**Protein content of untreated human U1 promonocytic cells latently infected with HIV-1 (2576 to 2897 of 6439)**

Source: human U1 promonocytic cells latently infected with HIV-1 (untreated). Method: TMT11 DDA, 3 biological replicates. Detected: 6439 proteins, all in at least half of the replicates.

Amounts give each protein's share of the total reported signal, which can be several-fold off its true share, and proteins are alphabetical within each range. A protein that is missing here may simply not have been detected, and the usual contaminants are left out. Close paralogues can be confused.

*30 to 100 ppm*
symbol	name
AAR2	Protein AAR2 homolog
ABCC4	ATP-binding cassette sub-family C member 4
ABHD11	sn-1-specific diacylglycerol lipase ABHD11
ABI1	Abl interactor 1
ABRAXAS2	BRISC complex subunit Abraxas 2
ACAP1	Arf-GAP with coiled-coil, ANK repeat and PH domain-containing protein 1
ACOT13	Acyl-coenzyme A thioesterase 13
ACOX3	Peroxisomal acyl-coenzyme A oxidase 3
ADPGK	ADP-dependent glucokinase
AKAP13	A-kinase anchor protein 13
AKT2	RAC-beta serine/threonine-protein kinase
ALDH5A1	Succinate-semialdehyde dehydrogenase, mitochondrial
ALG5	Dolichyl-phosphate beta-glucosyltransferase
ALKBH5	RNA demethylase ALKBH5
ANAPC5	Anaphase-promoting complex subunit 5
ANKHD1	Ankyrin repeat and KH domain-containing protein 1
ANPEP	Aminopeptidase N
APOL2	Apolipoprotein L2
ARF6	ADP-ribosylation factor 6
ARHGAP30	Rho GTPase-activating protein 30
ARHGAP35	Rho GTPase-activating protein 35
ARID2	AT-rich interactive domain-containing protein 2
ARID3A	AT-rich interactive domain-containing protein 3A
ARMC1	Armadillo repeat-containing protein 1
ARPC1A	Actin-related protein 2/3 complex subunit 1A
ASAH1	Acid ceramidase
ATAD1	Outer mitochondrial transmembrane helix translocase
ATP2B4	Plasma membrane calcium-transporting ATPase 4
BABAM1	BRISC and BRCA1-A complex member 1
BAX	Apoptosis regulator BAX
BDH1	D-beta-hydroxybutyrate dehydrogenase, mitochondrial
BRCC3	Lys-63-specific deubiquitinase BRCC36
BRD2	Bromodomain-containing protein 2
BROX	BRO1 domain-containing protein BROX
BTF3L4	Transcription factor BTF3 homolog 4
C19orf53	Leydig cell tumor 10 kDa protein homolog
C1orf52	UPF0690 protein C1orf52
C8orf33	UPF0488 protein C8orf33
CAMK2G	Calcium/calmodulin-dependent protein kinase type II subunit gamma
CAPZA2	F-actin-capping protein subunit alpha-2
CASP1	Caspase-1
CASP2	Caspase-2
CASP3	Caspase-3
CASP6	Caspase-6
CBX1	Chromobox protein homolog 1
CCDC43	Coiled-coil domain-containing protein 43
CCDC91	Coiled-coil domain-containing protein 91
CCNA2	Cyclin-A2
CCNB2	G2/mitotic-specific cyclin-B2
CD2AP	CD2-associated protein
CD2BP2	CD2 antigen cytoplasmic tail-binding protein 2
CD99	CD99 antigen
CDC16	Cell division cycle protein 16 homolog
CELF1	CUGBP Elav-like family member 1
CENPV	Centromere protein V
CEP55	Centrosomal protein of 55 kDa
CFAP20	Cilia- and flagella-associated protein 20
CGAS	Cyclic GMP-AMP synthase
CGGBP1	CGG triplet repeat-binding protein 1
CHAF1B	Chromatin assembly factor 1 subunit B
CHMP5	Charged multivesicular body protein 5
CIRBP	Cold-inducible RNA-binding protein
CIT	Citron Rho-interacting kinase
CLIP2	CAP-Gly domain-containing linker protein 2
CNOT9	CCR4-NOT transcription complex subunit 9
COA6	Cytochrome c oxidase assembly factor 6 homolog
COG5	Conserved oligomeric Golgi complex subunit 5
COMMD8	COMM domain-containing protein 8
CSTF2T	Cleavage stimulation factor subunit 2 tau variant
CTCF	Transcriptional repressor CTCF
CUL4B	Cullin-4B
CXorf38	Uncharacterized protein CXorf38
CYBB	NADPH oxidase 2
DBT	Lipoamide acyltransferase component of branched-chain alpha-keto acid dehydrogenase complex, mitochondrial
DCTN4	Dynactin subunit 4
DDA1	DET1- and DDB1-associated protein 1
DDX10	Probable ATP-dependent RNA helicase DDX10
DDX47	Probable ATP-dependent RNA helicase DDX47
DGLUCY	D-glutamate cyclase, mitochondrial
DHPS	Deoxyhypusine synthase
DHRS7	Dehydrogenase/reductase SDR family member 7
DHX37	Probable ATP-dependent RNA helicase DHX37
DIAPH2	Protein diaphanous homolog 2
DNAJC17	DnaJ homolog subfamily C member 17
DOK2	Docking protein 2
DOP1A	Protein DOP1A
DPM1	Dolichol-phosphate mannosyltransferase subunit 1
DPP7	Dipeptidyl peptidase 2
DTD1	D-aminoacyl-tRNA deacylase 1
EHMT1	Histone-lysine N-methyltransferase EHMT1
EIF2D	Eukaryotic translation initiation factor 2D
EIPR1	EARP and GARP complex-interacting protein 1
EMC2	ER membrane protein complex subunit 2
EMC7	Endoplasmic reticulum membrane protein complex subunit 7
EMC8	ER membrane protein complex subunit 8
ERC1	ELKS/Rab6-interacting/CAST family member 1
ERLEC1	Endoplasmic reticulum lectin 1
ETFDH	Electron transfer flavoprotein-ubiquinone oxidoreductase, mitochondrial
EXOC5	Exocyst complex component 5
EXOC8	Exocyst complex component 8
EXOSC5	Exosome complex component RRP46
EXOSC8	Exosome complex component RRP43
FAM91A1	Protein FAM91A1
FECH	Ferrochelatase, mitochondrial
FHL3	Four and a half LIM domains protein 3
FIBP	Acidic fibroblast growth factor intracellular-binding protein
FKBP2	Peptidyl-prolyl cis-trans isomerase FKBP2
FLAD1	FAD synthase
FLYWCH2	FLYWCH family member 2
FOXK1	Forkhead box protein K1
FOXRED1	FAD-dependent oxidoreductase domain-containing protein 1
FRG1	Protein FRG1
GDI1	Rab GDP dissociation inhibitor alpha
GGT1	Glutathione hydrolase 1 proenzyme
GIT1	ARF GTPase-activating protein GIT1
GLA	Alpha-galactosidase A
GLMN	Glomulin
GLRX	Glutaredoxin-1
GM2A	Ganglioside GM2 activator
GMFB	Glia maturation factor beta
GPATCH11	G patch domain-containing protein 11
GPD2	Glycerol-3-phosphate dehydrogenase, mitochondrial
GRSF1	G-rich sequence factor 1
GTF3C2	General transcription factor 3C polypeptide 2
GUSB	Beta-glucuronidase
H1-1	Histone H1.1
H1-2	Histone H1.2
HARS2	Histidine--tRNA ligase, mitochondrial
HAUS1	HAUS augmin-like complex subunit 1
HAUS3	HAUS augmin-like complex subunit 3
HEATR5B	HEAT repeat-containing protein 5B
HELLS	Lymphoid-specific helicase
HEXIM1	Protein HEXIM1
HINT2	Adenosine 5'-monophosphoramidase HINT2
HLA-C	HLA class I histocompatibility antigen, C alpha chain
HMBS	Porphobilinogen deaminase
HMGCL	Hydroxymethylglutaryl-CoA lyase, mitochondrial
HNMT	Histamine N-methyltransferase
HNRNPH2	Heterogeneous nuclear ribonucleoprotein H2
HOOK3	Protein Hook homolog 3
HYPK	Huntingtin-interacting protein K
IKBKG	NF-kappa-B essential modulator
INCENP	Inner centromere protein
INPPL1	Phosphatidylinositol 3,4,5-trisphosphate 5-phosphatase 2
INTS4	Integrator complex subunit 4
IRF3	Interferon regulatory factor 3
IRF5	Interferon regulatory factor 5
JMJD6	Bifunctional arginine demethylase and lysyl-hydroxylase JMJD6
JUP	Junction plakoglobin
KAT8	Histone acetyltransferase KAT8
KIF23	Kinesin-like protein KIF23
KIFBP	KIF-binding protein
LARP4	La-related protein 4
LAT2	Linker for activation of T-cells family member 2
LCLAT1	Lysocardiolipin acyltransferase 1
LEMD3	Inner nuclear membrane protein Man1
LIN7C	Protein lin-7 homolog C
LNPEP	Leucyl-cystinyl aminopeptidase
LSM3	U6 snRNA-associated Sm-like protein LSm3
MAP2K1	Dual specificity mitogen-activated protein kinase kinase 1
MAP2K3	Dual specificity mitogen-activated protein kinase kinase 3
MAP3K7	Mitogen-activated protein kinase kinase kinase 7
MAP4K4	Mitogen-activated protein kinase kinase kinase kinase 4
MAPKAPK2	MAP kinase-activated protein kinase 2
MED1	Mediator of RNA polymerase II transcription subunit 1
MED14	Mediator of RNA polymerase II transcription subunit 14
MEF2D	Myocyte-specific enhancer factor 2D
MFSD10	Major facilitator superfamily domain-containing protein 10
MMAB	Corrinoid adenosyltransferase MMAB
MON2	Protein MON2 homolog
MRPL22	Large ribosomal subunit protein uL22m
MRPL28	Large ribosomal subunit protein bL28m
MRPL3	Large ribosomal subunit protein uL3m
MRPL45	Large ribosomal subunit protein mL45
MRPL58	Large ribosomal subunit protein mL62
MRPS15	Small ribosomal subunit protein uS15m
MRPS18A	Large ribosomal subunit protein mL66
MRPS28	Small ribosomal subunit protein bS1m
MT2A	Metallothionein-2
MTPAP	Poly(A) RNA polymerase, mitochondrial
NACA2	Nascent polypeptide-associated complex subunit alpha-2
NACC1	Nucleus accumbens-associated protein 1
NCAM1	Neural cell adhesion molecule 1
NCK2	Cytoplasmic protein NCK2
NDUFA6	NADH dehydrogenase [ubiquinone] 1 alpha subcomplex subunit 6
NDUFB6	NADH dehydrogenase [ubiquinone] 1 beta subcomplex subunit 6
NELFE	Negative elongation factor E
NFU1	NFU1 iron-sulfur cluster scaffold homolog, mitochondrial
NHP2	H/ACA ribonucleoprotein complex subunit 2
NIF3L1	NIF3-like protein 1
NIFK	MKI67 FHA domain-interacting nucleolar phosphoprotein
NOL7	U3 small nucleolar RNA-associated protein NOL7
NPC1	NPC intracellular cholesterol transporter 1
NSA2	Ribosome biogenesis protein NSA2 homolog
NUBP1	Cytosolic Fe-S cluster assembly factor NUBP1
OSBPL3	Oxysterol-binding protein-related protein 3
OSGEP	tRNA N6-adenosine threonylcarbamoyltransferase
OTULIN	Ubiquitin thioesterase otulin
OXA1L	Mitochondrial inner membrane protein OXA1L
PAAF1	Proteasomal ATPase-associated factor 1
PCLAF	PCNA-associated factor
PCYOX1L	Prenylcysteine oxidase 1-like
PDK3	[Pyruvate dehydrogenase (acetyl-transferring)] kinase isozyme 3, mitochondrial
PDRG1	p53 and DNA damage-regulated protein 1
PDXK	Pyridoxal kinase
PEF1	Peflin
PGK2	Phosphoglycerate kinase 2
PHF3	PHD finger protein 3
PHIP	PH-interacting protein
PIK3CG	Phosphatidylinositol 4,5-bisphosphate 3-kinase catalytic subunit gamma isoform
PIK3R4	Phosphoinositide 3-kinase regulatory subunit 4
PIR	Pirin
PLOD1	Procollagen-lysine,2-oxoglutarate 5-dioxygenase 1
PNISR	Arginine/serine-rich protein PNISR
PNKP	Bifunctional polynucleotide phosphatase/kinase
POLR1G	DNA-directed RNA polymerase I subunit RPA34
POLR3C	DNA-directed RNA polymerase III subunit RPC3
PPCS	Phosphopantothenate--cysteine ligase
PPP2R5E	Serine/threonine-protein phosphatase 2A 56 kDa regulatory subunit epsilon isoform
PPP4R1	Serine/threonine-protein phosphatase 4 regulatory subunit 1
PPP4R3A	Serine/threonine-protein phosphatase 4 regulatory subunit 3A
PPP4R3B	Serine/threonine-protein phosphatase 4 regulatory subunit 3B
PPP6R3	Serine/threonine-protein phosphatase 6 regulatory subunit 3
PREB	Guanine nucleotide-exchange factor SEC12
PREPL	Prolyl endopeptidase-like
PSMB10	Proteasome subunit beta type-10
PSMB9	Proteasome subunit beta type-9
PTER	N-acetyltaurine hydrolase
PUM2	Pumilio homolog 2
PURA	Transcriptional activator protein Pur-alpha
RAB21	Ras-related protein Rab-21
RAB32	Ras-related protein Rab-32
RAB3D	Ras-related protein Rab-3D
RABGEF1	Rab5 GDP/GTP exchange factor
RABL6	Rab-like protein 6
RASGRP2	RAS guanyl-releasing protein 2
RCL1	RNA 3'-terminal phosphate cyclase-like protein
RCN2	Reticulocalbin-2
RGS10	Regulator of G-protein signaling 10
RIDA	2-iminobutanoate/2-iminopropanoate deaminase
RNF113A	E3 ubiquitin-protein ligase RNF113A
RPUSD2	Pseudouridylate synthase RPUSD2
RRP15	RRP15-like protein
RSBN1L	Lysine-specific demethylase RSBN1L
SCAF11	Protein SCAF11
SCAMP2	Secretory carrier-associated membrane protein 2
SCD	Stearoyl-CoA desaturase
SCLY	Selenocysteine lyase
SDF2L1	Stromal cell-derived factor 2-like protein 1
SEC11A	Signal peptidase complex catalytic subunit SEC11A
SEPTIN6	Septin-6
SERF2	Small EDRK-rich factor 2
SETD7	Histone-lysine N-methyltransferase SETD7
SF3B4	Splicing factor 3B subunit 4
SH3GLB1	Endophilin-B1
SH3GLB2	Endophilin-B2
SLC25A10	Mitochondrial dicarboxylate carrier
SLC29A1	Equilibrative nucleoside transporter 1
SLC39A7	Zinc transporter SLC39A7
SMN1	Survival motor neuron protein
SNUPN	Snurportin-1
SPAST	Spastin
SPG21	Maspardin
SPN	Leukosialin
SPTLC2	Serine palmitoyltransferase 2
SREK1	Splicing regulatory glutamine/lysine-rich protein 1
SRFBP1	Serum response factor-binding protein 1
SS18	Protein SSXT
STAG3	Cohesin subunit SA-3
STAMBP	STAM-binding protein
STK24	Serine/threonine-protein kinase 24
STK3	Serine/threonine-protein kinase 3
SUGP1	SURP and G-patch domain-containing protein 1
SUZ12	Polycomb protein SUZ12
TACO1	Translational activator of cytochrome c oxidase 1
TAP2	Antigen peptide transporter 2
TAPBP	Tapasin
TBC1D1	TBC1 domain family member 1
TBC1D10B	TBC1 domain family member 10B
TBC1D13	TBC1 domain family member 13
TBC1D2B	TBC1 domain family member 2B
TESC	Calcineurin B homologous protein 3
TIMELESS	Protein timeless homolog
TIMM21	Mitochondrial import inner membrane translocase subunit Tim21
TM9SF4	Transmembrane 9 superfamily member 4
TMED7	Transmembrane emp24 domain-containing protein 7
TMF1	TATA element modulatory factor
TMX3	Protein disulfide-isomerase TMX3
TNPO2	Transportin-2
TRAF3IP3	TRAF3-interacting JNK-activating modulator
TRMT1	tRNA (guanine(26)-N(2))-dimethyltransferase
TRMT112	Multifunctional methyltransferase subunit TRM112-like protein
TTC19	Tetratricopeptide repeat protein 19, mitochondrial
TTC39C	Tetratricopeptide repeat protein 39C
TTC4	Tetratricopeptide repeat protein 4
TTI1	TELO2-interacting protein 1 homolog
TUBB6	Tubulin beta-6 chain
TXNDC17	Thioredoxin domain-containing protein 17
UBE2G1	Ubiquitin-conjugating enzyme E2 G1
UBE4A	Ubiquitin conjugation factor E4 A
UBE4B	Ubiquitin conjugation factor E4 B
URI1	Unconventional prefoldin RPB5 interactor 1
USP19	Ubiquitin carboxyl-terminal hydrolase 19
UTP11	Probable U3 small nucleolar RNA-associated protein 11
VPS52	Vacuolar protein sorting-associated protein 52 homolog
VWA8	von Willebrand factor A domain-containing protein 8
WDFY1	WD repeat and FYVE domain-containing protein 1
WDR4	tRNA (guanine-N(7)-)-methyltransferase non-catalytic subunit WDR4
WRNIP1	ATPase WRNIP1
XRN1	5'-3' exoribonuclease 1
ZC3H7A	Zinc finger CCCH domain-containing protein 7A
ZC3H8	Zinc finger CCCH domain-containing protein 8
ZC3HC1	Zinc finger C3HC-type protein 1
ZCCHC8	Zinc finger CCHC domain-containing protein 8
ZMAT2	Zinc finger matrin-type protein 2
ZMIZ1	Zinc finger MIZ domain-containing protein 1
ZMYM4	Zinc finger MYM-type protein 4
ZMYND8	MYND-type zinc finger-containing chromatin reader ZMYND8
ZNF318	Zinc finger protein 318
ZNF622	Cytoplasmic 60S subunit biogenesis factor ZNF622
ZNRD2	Protein ZNRD2
ZZEF1	Zinc finger ZZ-type and EF-hand domain-containing protein 1